# WDR19, WD repeat-containing protein 19, Homo sapiens

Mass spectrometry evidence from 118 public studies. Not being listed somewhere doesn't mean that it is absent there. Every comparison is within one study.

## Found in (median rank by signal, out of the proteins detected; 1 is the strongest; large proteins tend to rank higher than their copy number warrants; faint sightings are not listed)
* lung airway cells; #160 of 1500 (1 study)
* testis; #570 of 5700 (1 study)
* HEK293T cells (Homo sapiens with Severe acute respiratory syndrome coronavirus 2); #1100 of 5200 (1 study)
* adrenal gland; #1300 of 6300 (1 study)
* endothelial colony forming cells; #1700 of 8300 (1 study)
* iPSC-derived neural cells; #1800 of 8300 (1 study)
* nasal epithelium ALI culture; #1300 of 4300 (1 study)
* nasal epithelium ALI culture (Homo sapiens with Severe acute respiratory syndrome coronavirus 2); #1400 of 4300 (1 study)
* D283 Med cells; #2200 of 9600 (1 study)
* Flp-In 293 cells; #2700 of 7700 (1 study)
* 2-cell embryo; #2400 of 6100 (1 study)
* brain organoids (Homo sapiens with Oropouche virus); #2200 of 5200 (1 study)
* synovial membrane; #2700 of 7000 (1 study)
* HFFF-TERT fibroblasts (Homo sapiens with human cytomegalovirus); #2500 of 5800 (1 study)
* THP-1 macrophages; #2100 of 4000 (2 studies, 490 to 3700)
* germinal vesicle oocytes; #2600 of 6000 (1 study)
* sperm; #2400 of 5000 (4 studies, 1800 to 3400)
* small airway; #1800 of 2600 (1 study)
* retinal pigment epithelium; #2900 of 7100 (1 study)
* bronchoalveolar lavage fluid; #2400 of 4600 (1 study)
* honeycomb cyst airway; #2100 of 3500 (1 study)
* cerebral organoids; #2700 of 5300 (2 studies, 1800 to 3600)
* 22Rv1 cells; #3200 of 7300 (1 study)
* renal proximal tubular epithelial cells; #3300 of 7500 (1 study)
* renal proximal tubular epithelial cells (Homo sapiens with BK polyomavirus); #3300 of 7500 (1 study)
* MIA PaCa-2 cells; #3200 of 7000 (1 study)
* embryonic stem cells; #3700 of 9300 (2 studies, 3300 to 4200)
* differentiated neural progenitor cells; #3000 of 5900 (1 study)
* mesenchymal stem cells; #3300 of 6900 (2 studies, 2400 to 4200)
* iPSC-derived neuronal cells; #3500 of 7600 (1 study)
* blastocyst; #3100 of 5800 (1 study)
* iPSC-derived retinal pigment epithelium; #3600 of 7600 (1 study)
* Panc-1 cells; #3500 of 6900 (2 studies, 3300 to 3600)
* iPSC-derived astrocytes; #3300 of 6100 (2 studies, 2600 to 4000)
* mesangial cells; #3500 of 6800 (1 study)
* HAP1 cells; #3700 of 7600 (1 study)
* kidney tubular epithelial cells; #4100 of 9200 (1 study)
* AML cells; #3500 of 6600 (1 study)
* nasal mucosa; #2700 of 4000 (1 study)
* cultured adipocytes; #3300 of 6000 (1 study)
* DAOY cells; #3600 of 7000 (1 study)
* THP-1 macrophages (Homo sapiens with Vaccinia virus); #3700 of 7200 (1 study)
* foreskin fibroblasts; #4200 of 9000 (1 study)
* GSC456 glioblastoma stem cells; #3700 of 7000 (1 study)
* induced pluripotent stem cells; #4100 of 8700 (2 studies, 3200 to 5000)
* SH-SY5Y cells; #4300 of 9400 (4 studies, 3300 to 6400)
* induced neurons; #4000 of 7600 (3 studies, 2100 to 6000)
* Jurkat cells; #4100 of 7700 (1 study)
* cortical organoids; #3200 of 4800 (1 study)
* HFFF2 cells; #3800 of 6700 (1 study)
* prefrontal cortex; #4300 of 8500 (1 study)
* midbrain organoids; #3800 of 6300 (1 study)
* embryoid bodies; #4700 of 9500 (1 study)
* dermal microvascular endothelial cells; #3900 of 6500 (1 study)
* mammary xenograft tumor (Homo sapiens with Mus musculus); #4400 of 8100 (1 study)
* HEK293 cells; #4400 of 8200 (4 studies, 2700 to 6500)
* iPSC-derived astrocytes (Homo sapiens with JC polyomavirus); #4300 of 7600 (1 study)
* craniopharyngioma; #3600 of 5300 (1 study)
* Mast97 cells; #4600 of 8700 (1 study)
* urothelial cells; #4300 of 7500 (1 study)
* urothelial cells (Homo sapiens with BK polyomavirus); #4400 of 7500 (1 study)
* A549 cells; #4400 of 7200 (4 studies, 3400 to 5000)
* synovial fibroblasts; #4000 of 6000 (1 study)
* BT-549 cells; #4500 of 7500 (1 study)
* ARPE-19 cells; #4700 of 8300 (1 study)
* A375 cells; #4900 of 9000 (1 study)
* HEK293 Flp-In cells; #4800 of 8400 (1 study)
* MAST109 cells; #4900 of 8700 (1 study)
* Merkel cell carcinoma xenograft tumor (Homo sapiens with Mus musculus); #5500 of 11000 (1 study)
* proximal tubular epithelial cells; #4300 of 6400 (1 study)
* SW480 cells; #5100 of 8500 (2 studies, 4900 to 5300)
* HFFF-TERT fibroblasts (Homo sapiens with Human betaherpesvirus 5); #4900 of 7800 (1 study)
* prostate cancer cells; #5500 of 9600 (1 study)
* HCT116 cells; #5300 of 9000 (1 study)
* A549 cells (Homo sapiens with Influenza A virus); #5200 of 8800 (2 studies, 5000 to 5400)
* medulloblastoma; #4700 of 7200 (1 study)
* OCI-Ly1 cells; #5000 of 7900 (1 study)
* articular chondrocytes; #4800 of 7200 (1 study)
* hESC-derived organoids; #4800 of 7200 (1 study)
* iPSC-derived cardiomyocytes; #5300 of 8800 (2 studies, 3600 to 7000)
* SW620 cells; #5100 of 7900 (1 study)
* valve interstitial cells; #5200 of 7600 (1 study)
* HEK293T cells; #5600 of 8500 (3 studies, 5200 to 6000)
* KCNR cells; #5700 of 8700 (1 study)
* LNCaP cells; #5700 of 8800 (1 study)
* RC-K8 cells; #5500 of 7800 (1 study)
* U2OS cells; #5800 of 8700 (3 studies, 4300 to 6300)
* SK-MEL-28 cells; #6600 of 11000 (1 study)
* iPSC-derived dopaminergic neurons; #6000 of 8800 (1 study)
* PSN1 cells; #6000 of 8900 (1 study)
* LS180 cells; #7400 of 11000 (1 study)

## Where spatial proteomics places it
* cytosol, including cytoskeleton; HCC827 cells, NCI-H322 cells, U251 cells
* cytosol; NCI-H1568 cells, HEK293 cells

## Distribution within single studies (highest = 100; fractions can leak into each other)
* BT-549 cells 100, MCF7 cells 79, HCC1569 cells 61, HCC1954 cells 49, down to HCC1937 cells 38
* HCC1419 cells 100, CAL-51 cells 79, MDA-MB-157 cells 63, T47D cells 60, down to SUM149PT cells 33
* MN-60 cells 100, MOLT-14 cells 94, LC4-1 cells 79, Kasumi-10 cells 78, down to DND-41 cells 27
* HEK293T cells 100, RPE1 cells 86, U2OS cells 67, HCT116 cells 42

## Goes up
* EBV infection (4 days) vs uninfected [primary B cells isolated from human peripheral blood and cultured]: 2.3× (n=3)
* EBV infection (7 days) vs uninfected [primary B cells isolated from human peripheral blood and cultured]: 2.2× (n=3)
* embryoid bodies vs iPSCs [embryoid bodies differentiated from human hi12 iPSCs vs human hi12 induced pluripotent stem cells]: 1.6× (n=3)
* embryoid body differentiation vs undifferentiated stem cells [embryoid bodies differentiated from human H9 embryonic stem cells vs human H9 embryonic stem cells]: 1.5× (n=3)
* 5 µM FRB56 vs untreated [patient-derived GNS166 glioma stem cells cultured as adherent neural stem cell cultures]: 1.6× (n=4)
* gefitinib-resistant HCC827/GR vs parental HCC827 [human HCC827 lung adenocarcinoma cells]: 2.1× (n=3)
* serum starvation (0.01% FBS, 1 day) vs complete medium [proliferative early-passage human IMR90 lung fibroblasts]: 1.7× (n=3)
* day 4 vs day 0 of neuronal differentiation [H9 human embryonic stem cells differentiating into induced neurons by NGN2 induction]: 1.5× (n=2)
* day 6 vs day 0 of neuronal differentiation [H9 human embryonic stem cells differentiating into induced neurons by NGN2 induction]: 1.7× (n=2)
* day 8 vs day 0 of neuronal differentiation [H9 human embryonic stem cells differentiating into induced neurons by NGN2 induction]: 1.4× (n=2)
* day 10 vs day 0 of neuronal differentiation [H9 human embryonic stem cells differentiating into induced neurons by NGN2 induction]: 1.6× (n=2)
* day 12 vs day 0 of neuronal differentiation [H9 human embryonic stem cells differentiating into induced neurons by NGN2 induction]: 1.7× (n=2)
* day 7 of neuronal induction vs undifferentiated iPSCs [human iPSC-derived cells carrying doxycycline-inducible NGN2, cultured feeder-free]: 2.2× (n=3)
* day 14 of neuronal induction vs undifferentiated iPSCs [human iPSC-derived cells carrying doxycycline-inducible NGN2, cultured feeder-free]: 2.8× (n=3)
* chronic BRAF-inhibitor resistant vs parental, both DMSO-treated [human K029A melanoma cells]: 1.3× (n=3)
* day 3 vs day 0 of neuronal induction, 2D culture [human ReNcell neural stem cells differentiated into neurons]: 1.7× (n=2)
* day 8 vs day 0 of neuronal induction, 2D culture [human ReNcell neural stem cells differentiated into neurons]: 2× (n=2)
* day 18 vs day 0 of neuronal induction, 2D culture [human ReNcell neural stem cells differentiated into neurons]: 1.9× (n=2)
* day 8 vs day 0 of neuronal induction, 3D culture [human ReNcell neural stem cells differentiated into neurons]: 1.5× (n=2)
* day 18 vs day 0 of neuronal induction, 3D culture [human ReNcell neural stem cells differentiated into neurons]: 1.5× (n=2)
* differentiation for 10 days vs undifferentiated, wild type [human SH-SY5Y neuroblastoma cells]: 1.7× (n=3)

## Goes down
* TGS1 knockdown vs control shRNA [human acute myeloid leukaemia cells]: 3.7× (n=3)
* covalent PIN1 inhibitor CL41 vs DMSO [cultured human cells]: 1.4× (n=2)
* STIL vs FOXJ1-negative epithelium [laser-microdissected epithelial cells from human fallopian tube lesions and high-grade serous carcinoma]: 1.7× (n=8)
* invasive carcinoma vs FOXJ1-negative epithelium [laser-microdissected epithelial cells from human fallopian tube lesions and high-grade serous carcinoma]: 1.8× (n=6)
* chronic heat stress 39 °C for 4 days vs 37 °C, wild type [human HEK293T cells]: 1.6× (n=3)
* chronic heat stress 39 °C for 4 days vs 37 °C, Hsp90α knockout [human HEK293T cells]: 1.9× (n=3)
* Torin2 (24 h) vs DMSO [human HMC3 microglial cells]: 1.6× (n=3)
* DMAG-17 (3 days) vs untreated [proliferative early-passage human IMR90 lung fibroblasts]: quantified only in untreated (n=3)
* iPSC 201B7 vs parental dermal fibroblasts [human induced pluripotent stem cells 201B7 vs human dermal fibroblasts HDF1388 in culture]: 2.6× (n=3)
* day 17 of differentiation vs day 0 [human induced pluripotent stem cells differentiated into keratinocytes in culture]: 1.9× (n=5)
* day 7 of differentiation vs day 0 iPSCs [human Ff-I01 iPSCs differentiated into hepatocyte-like cells in 2D culture]: 2.4× (n=3)
* day 9 of differentiation vs day 0 iPSCs [human Ff-I01 iPSCs differentiated into hepatocyte-like cells in 2D culture]: 1.9× (n=3)
* day 11 of differentiation vs day 0 iPSCs [human Ff-I01 iPSCs differentiated into hepatocyte-like cells in 2D culture]: 2.1× (n=3)
* day 13 of differentiation vs day 0 iPSCs [human Ff-I01 iPSCs differentiated into hepatocyte-like cells in 2D culture]: 2.4× (n=3); this study has 2 more such comparisons
* JNJ-64619178 plus indisulam (96 h) vs DMSO [human PSN1 pancreatic cancer cells]: 1.6× (n=8)

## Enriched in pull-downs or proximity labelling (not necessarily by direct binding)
* wild-type IFT140 pull-down vs RAF1 control pull-down [Strep/Flag affinity pull-downs from stable HEK293 cells]: 63× (n=36)
* LCA5 pull-down vs RAF1 control pull-down, in TTC30B knockout cells [Strep/FLAG-tag pull-downs from human HEK293T cells]: 40× (n=4)
* LCA5 pull-down vs RAF1 control pull-down, in TTC30A/B double knockout cells [Strep/FLAG-tag pull-downs from human HEK293T cells]: 32× (n=4)
* G3BP1-APEX vs NES-APEX pull-down, both with QUMA-1 and arsenate stress [streptavidin pull-downs of APEX-biotinylated proteins from tetracycline-induced human U2OS cells under sodium arsenate stress]: quantified only in G3BP1-APEX QUMA-1 (n=4)

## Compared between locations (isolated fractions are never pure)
* FOXJ1-positive vs FOXJ1-negative epithelium [laser-microdissected epithelial cells from human fallopian tube lesions and high-grade serous carcinoma]: 2.6× higher (n=25)
* nucleus vs cytosol [human neural stem cells]: 1.6× higher (n=4)